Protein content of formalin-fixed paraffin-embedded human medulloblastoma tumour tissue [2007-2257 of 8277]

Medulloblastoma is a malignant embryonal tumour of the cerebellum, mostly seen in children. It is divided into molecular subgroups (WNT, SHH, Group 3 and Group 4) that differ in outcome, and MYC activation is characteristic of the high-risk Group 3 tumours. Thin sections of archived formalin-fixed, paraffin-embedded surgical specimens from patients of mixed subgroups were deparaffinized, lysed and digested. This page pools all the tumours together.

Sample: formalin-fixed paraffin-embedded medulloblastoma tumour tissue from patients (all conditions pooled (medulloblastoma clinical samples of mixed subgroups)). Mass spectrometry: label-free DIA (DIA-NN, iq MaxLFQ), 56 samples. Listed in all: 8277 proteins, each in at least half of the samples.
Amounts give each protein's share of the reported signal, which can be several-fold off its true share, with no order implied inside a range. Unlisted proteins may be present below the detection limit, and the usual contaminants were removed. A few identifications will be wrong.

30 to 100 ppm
ATP-binding cassette sub-family F member 3 (ABCF3); Abl interactor 1 (ABI1); Peroxisomal acyl-coenzyme A oxidase 1 (ACOX1); Adenylosuccinate lyase (ADSL); Protein argonaute-2 (AGO2); AH receptor-interacting protein (AIP); A-kinase anchor protein 9 (AKAP9); Apolipoprotein C-III (APOC3); ADP-ribosylation factor GTPase-activating protein 2 (ARFGAP2); Rho GTPase-activating protein 35 (ARHGAP35); ADP-ribosylation factor-like protein 6-interacting protein 1 (ARL6IP1); ADP-ribosylation factor-like protein 6-interacting protein 6 (ARL6IP6); ADP-ribosylation factor-like protein 8A (ARL8A); Armadillo repeat-containing X-linked protein 3 (ARMCX3); Beta-arrestin-1 (ARRB1); Splicing regulator ARVCF (ARVCF); Ubiquitin-like modifier-activating enzyme ATG7 (ATG7); Atlastin-1 (ATL1); V-type proton ATPase subunit F (ATP6V1F); Probable phospholipid-transporting ATPase IIA (ATP9A); Breakpoint cluster region protein (BCR); Mitochondrial chaperone BCS1 (BCS1L); Dehydrogenase/reductase SDR family member 6 (BDH2); Protein BRICK1 (BRK1).
Carbonic anhydrase 3 (CA3); Calcium-binding protein 39 (CAB39); Calretinin (CALB2); Adenylyl cyclase-associated protein 2 (CAP2); CASK; Chromobox protein homolog 3 (CBX3); Coiled-coil domain-containing protein 50 (CCDC50); OX-2 membrane glycoprotein (CD200); CD59 glycoprotein (CD59); Cell division control protein 42 homolog (CDC42); CUGBP Elav-like family member 4 (CELF4); Complement factor B (CFB); Chromodomain-helicase-DNA-binding protein 3 (CHD3); Charged multivesicular body protein 3 (CHMP3); Charged multivesicular body protein 4b (CHMP4B); CCR4-NOT transcription complex subunit 3 (CNOT3); CCR4-NOT transcription complex subunit 9 (CNOT9); Conserved oligomeric Golgi complex subunit 6 (COG6); Copine-4 (CPNE4); Cysteine-rich protein 2 (CRIP2); CREB-regulated transcription coactivator 1 (CRTC1); Chondroitin sulfate proteoglycan 4 (CSPG4); RNA polymerase-associated protein CTR9 homolog (CTR9); Dipeptidyl peptidase 1 (CTSC).
CXXC-type zinc finger protein 5 (CXXC5); Cytoplasmic FMR1-interacting protein 2 (CYFIP2); dCTP pyrophosphatase 1 (DCTPP1); DCN1-like protein 5 (DCUN1D5); Density-regulated protein (DENR); D-glutamate cyclase, mitochondrial (DGLUCY); 7-dehydrocholesterol reductase (DHCR7); DnaJ homolog subfamily C member 7 (DNAJC7); Desmoplakin (DSP); D-aminoacyl-tRNA deacylase 1 (DTD1); Cytoplasmic dynein 1 intermediate chain 1 (DYNC1I1); EH domain-containing protein 2 (EHD2); Histone-lysine N-methyltransferase EHMT2 (EHMT2); Interferon-induced, double-stranded RNA-activated protein kinase (EIF2AK2); Translation initiation factor eIF2B subunit alpha (EIF2B1); Translation initiation factor eIF2B subunit gamma (EIF2B3); EARP and GARP complex-interacting protein 1 (EIPR1); ELAV-like protein 4 (ELAVL4); Protein 4.2 (EPB42); Exocyst complex component 1 (EXOC1); Exocyst complex component 5 (EXOC5); Exocyst complex component 8 (EXOC8); Exosome complex component MTR3 (EXOSC6); Oxaloacetate tautomerase FAHD1, mitochondrial (FAHD1).
Protein FAM168A (FAM168A); Peptidyl-prolyl cis-trans isomerase FKBP2 (FKBP2); 1,4-alpha-glucan-branching enzyme (GBE1); Ganglioside-induced differentiation-associated protein 1-like 1 (GDAP1L1); Lysophospholipase D GDPD1 (GDPD1); Glutathione hydrolase 5 proenzyme (GGT5); ARF GTPase-activating protein GIT2 (GIT2); Golgi-associated plant pathogenesis-related protein 1 (GLIPR2); Guanine nucleotide-binding protein G(I)/G(S)/G(O) subunit gamma-2 (GNG2); Golgin subfamily A member 2 (GOLGA2); GPI-anchor transamidase component GPAA1 (GPAA1); Beta-adrenergic receptor kinase 1 (GRK2); Transcription initiation factor IIB (GTF2B); General transcription factor 3C polypeptide 5 (GTF3C5); GTP-binding protein 4 (GTPBP4); Histone H2B type 1-A (H2BC1); Histone H3.3 (H3-3A); HCLS1-associated protein X-1 (HAX1); Hepatoma-derived growth factor-related protein 3 (HDGFL3); Probable E3 ubiquitin-protein ligase HECTD4 (HECTD4); Beta-hexosaminidase subunit alpha (HEXA); Beta-hexosaminidase subunit beta (HEXB); Hexokinase-2 (HK2); High mobility group nucleosome-binding domain-containing protein 5 (HMGN5).
Heat shock 70 kDa protein 12A (HSPA12A); Heat shock 70 kDa protein 13 (HSPA13); Heat shock-related 70 kDa protein 2 (HSPA2); Serine protease HTRA2, mitochondrial (HTRA2); Isoamyl acetate-hydrolyzing esterase 1 homolog (IAH1); Immunoglobulin heavy variable 4-61 (IGHV4-61/IGHV4-39/IGHV4-59/…); Integrin beta-3 (ITGB3); Jupiter microtubule associated homolog 1 (JPT1); Junction plakoglobin (JUP); Importin subunit alpha-4 (KPNA3); LanC-like protein 2 (LANCL2); Leucine--tRNA ligase, mitochondrial (LARS2); Leucine-rich repeat and WD repeat-containing protein 1 (LRWD1); Limbic system-associated membrane protein (LSAMP); U6 snRNA-associated Sm-like protein LSm4 (LSM4); Putative nucleotidyltransferase MAB21L1 (MAB21L1); Mitotic spindle assembly checkpoint protein MAD2A (MAD2L1); Dual specificity mitogen-activated protein kinase kinase 1 (MAP2K1); Dual specificity mitogen-activated protein kinase kinase 2 (MAP2K2); Mediator of DNA damage checkpoint protein 1 (MDC1); Magnesium-dependent phosphatase 1 (MDP1); Mediator of RNA polymerase II transcription subunit 23 (MED23); N(6)-adenosine-methyltransferase catalytic subunit METTL3 (METTL3); Microfibrillar-associated protein 1 (MFAP1).
ATPase MORC2 (MORC2); Large ribosomal subunit protein uL11m (MRPL11); Large ribosomal subunit protein bL17m (MRPL17); Large ribosomal subunit protein mL43 (MRPL43); Small ribosomal subunit protein mS23 (MRPS23); Small ribosomal subunit protein mS27 (MRPS27); Microtubule cross-linking factor 2 (MTCL2); Serine/threonine-protein kinase mTOR (MTOR); Beta-soluble NSF attachment protein (NAPB); Probable N-acetyltransferase 14 (NAT14); Nuclear cap-binding protein subunit 3 (NCBP3); Neurochondrin (NCDN); Cytoplasmic protein NCK2 (NCK2); Nuclear receptor corepressor 2 (NCOR2); NADH dehydrogenase [ubiquinone] 1 alpha subcomplex subunit 12 (NDUFA12); NADH dehydrogenase [ubiquinone] 1 alpha subcomplex subunit 5 (NDUFA5); Neurofilament medium polypeptide (NEFM); Negative elongation factor C/D (NELFCD); NIF3-like protein 1 (NIF3L1); Nipped-B-like protein (NIPBL); Glycylpeptide N-tetradecanoyltransferase 1 (NMT1); RNA-binding protein Nova-2 (NOVA2); Cytosolic purine 5'-nucleotidase (NT5C2); Nucleoporin Nup43 (NUP43).
2'-5'-oligoadenylate synthase 3 (OAS3); Inositol polyphosphate 5-phosphatase OCRL (OCRL); Oxysterol-binding protein-related protein 8 (OSBPL8); Protein-arginine deiminase type-2 (PADI2); Polyadenylate-binding protein-interacting protein 1 (PAIP1); 4'-phosphopantetheine phosphatase (PANK4); Protein PBDC1 (PBDC1); mRNA (2'-O-methyladenosine-N(6)-)-methyltransferase (PCIF1); PEST proteolytic signal-containing nuclear protein (PCNP); Programmed cell death protein 4 (PDCD4); 2',5'-phosphodiesterase 12 (PDE12); Phosphoacetylglucosamine mutase (PGM3); Polyhomeotic-like protein 2 (PHC2); Peptidyl-prolyl cis-trans isomerase NIMA-interacting 1 (PIN1); Phosphatidylinositol transfer protein beta isoform (PITPNB); Serine/threonine-protein kinase N1 (PKN1); Mitochondrial-processing peptidase subunit beta (PMPCB); Polymerase delta-interacting protein 2 (POLDIP2); DNA-directed RNA polymerases I, II, and III subunit RPABC1 (POLR2E); Peptidyl-prolyl cis-trans isomerase D (PPID); Peptidyl-prolyl cis-trans isomerase G (PPIG); Serine/threonine-protein phosphatase 2A 55 kDa regulatory subunit B alpha isoform (PPP2R2A); Serine/threonine-protein phosphatase 6 regulatory subunit 2 (PPP6R2); Lysosomal Pro-X carboxypeptidase (PRCP).
Phosphatidylinositol 3,4,5-trisphosphate-dependent Rac exchanger 1 protein (PREX1); Pre-mRNA-splicing factor 38B (PRPF38B); Proteasome activator complex subunit 2 (PSME2); Focal adhesion kinase 1 (PTK2); Receptor-type tyrosine-protein phosphatase zeta (PTPRZ1); Pumilio homolog 1 (PUM1); Glycogen phosphorylase, muscle form (PYGM); Queuine tRNA-ribosyltransferase catalytic subunit 1 (QTRT1); Ras-related protein Rab-1B (RAB1B); Ras-related protein Rab-21 (RAB21); Ras-related protein Rab-6B (RAB6B); Ral GTPase-activating protein subunit beta (RALGAPB); REST corepressor 3 (RCOR3); Receptor expression-enhancing protein 5 (REEP5); Reelin (RELN); E3 ubiquitin-protein ligase RING1 (RING1); E3 ubiquitin-protein ligase BRE1A (RNF20); E3 ubiquitin-protein ligase BRE1B (RNF40); Ribosome-binding protein 1 (RRBP1); U3 small nucleolar RNA-interacting protein 2 (RRP9); Serine--tRNA ligase, mitochondrial (SARS2); Epimerase family protein SDR39U1 (SDR39U1); Protein transport protein Sec24A (SEC24A); Histone-lysine N-methyltransferase SETMAR (SETMAR).
Electrogenic sodium bicarbonate cotransporter 1 (SLC4A4); Mothers against decapentaplegic homolog 4 (SMAD4); Stromal membrane-associated protein 2 (SMAP2); Sphingomyelin phosphodiesterase 4 (SMPD4); Histone-lysine N-methyltransferase SMYD3 (SMYD3); Sorting nexin-4 (SNX4); Sorbin and SH3 domain-containing protein 1 (SORBS1); Signal peptidase complex subunit 3 (SPCS3); Splicing regulatory glutamine/lysine-rich protein 1 (SREK1); SLIT-ROBO Rho GTPase-activating protein 3 (SRGAP3); Signal recognition particle subunit SRP54 (SRP54); Signal recognition particle subunit SRP72 (SRP72); Cohesin subunit SA-2 (STAG2); Stathmin-2 (STMN2); Syntaxin-7 (STX7); Succinate--CoA ligase [ADP/GDP-forming] subunit alpha, mitochondrial (SUCLG1); Symplekin (SYMPK); Synaptogyrin-1 (SYNGR1); T-box brain protein 1 (TBR1); Treacle protein (TCOF1); Very-long-chain enoyl-CoA reductase (TECR); Telomeric repeat-binding factor 2 (TERF2); Tuftelin-interacting protein 11 (TFIP11); THO complex subunit 1 (THOC1).
THO complex subunit 3 (THOC3); Talin-2 (TLN2); Transmembrane protein 201 (TMEM201); Sigma intracellular receptor 2 (TMEM97); Tropomodulin-3 (TMOD3); TRAF2 and NCK-interacting protein kinase (TNIK); Mitochondrial import receptor subunit TOM22 homolog (TOMM22); Mitochondrial import receptor subunit TOM40 homolog (TOMM40); Apoptosis-stimulating of p53 protein 2 (TP53BP2); Quinone oxidoreductase PIG3 (TP53I3); Trafficking protein particle complex subunit 4 (TRAPPC4); tRNA methyltransferase 10 homolog C (TRMT10C); tRNA (adenine(58)-N(1))-methyltransferase non-catalytic subunit TRM6 (TRMT6); Tubulin alpha-8 chain (TUBA8); Ubiquitin-like modifier-activating enzyme 5 (UBA5); (E3-independent) E2 ubiquitin-conjugating enzyme (UBE2O); Ubiquitin conjugation factor E4 A (UBE4A); Ubiquitin-like domain-containing CTD phosphatase 1 (UBLCP1); Ubiquitin-fold modifier-conjugating enzyme 1 (UFC1); Ubiquitin carboxyl-terminal hydrolase 39 (USP39); Ubiquitin carboxyl-terminal hydrolase 47 (USP47); Protein VAC14 homolog (VAC14); Vascular endothelial zinc finger 1 (VEZF1); Vacuolar protein sorting-associated protein 52 homolog (VPS52).
Serine/threonine-protein kinase VRK1 (VRK1); WD repeat-containing protein 13 (WDR13); pre-mRNA 3' end processing protein WDR33 (WDR33); WD repeat-containing protein 37 (WDR37); WD repeat-containing protein 7 (WDR7); Serine/threonine-protein kinase WNK1 (WNK1); Zinc finger and BTB domain-containing protein 18 (ZBTB18); Zinc finger CCCH domain-containing protein 14 (ZC3H14); Zinc finger protein-like 1 (ZFPL1); MYND-type zinc finger-containing chromatin reader ZMYND8 (ZMYND8); Zinc finger protein 462 (ZNF462).